# NOV – Protein NO VEIN in Arabidopsis thaliana [F4JTS8]

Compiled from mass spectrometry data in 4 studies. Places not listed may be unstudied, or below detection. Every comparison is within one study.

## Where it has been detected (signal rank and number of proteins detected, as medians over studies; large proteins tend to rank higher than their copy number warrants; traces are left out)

whole plant  no. 5200 of 10000 (1 study)

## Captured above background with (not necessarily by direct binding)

SPL-GFP anti-GFP pull-down vs input [anti-GFP pull-downs from nuclear extracts of induced inflorescences of Arabidopsis thaliana pSPL:SPL-GFP pAP1:AP1-GR ap1 cal plants at 9 days after induction vs nuclear extracts of induced inflorescences of Arabidopsis thaliana pSPL:SPL-GFP pAP1:AP1-GR ap1 cal plants at 9 days after induction]: 30x (n=4)
YFP-RH3 pull-down vs untransformed control, Pst DC3000 hrcC- inoculated [anti-GFP pull-downs from leaves of adult Arabidopsis thaliana plants inoculated with Pseudomonas syringae pv. tomato DC3000 hrcC-]: quantified only in RH3 hrcC- (n=3)
CHR4 pull-down vs YFP alone [GFP-trap pull-downs from nuclei of Arabidopsis thaliana shoot tissue]: quantified only in CHR4 bait (n=3)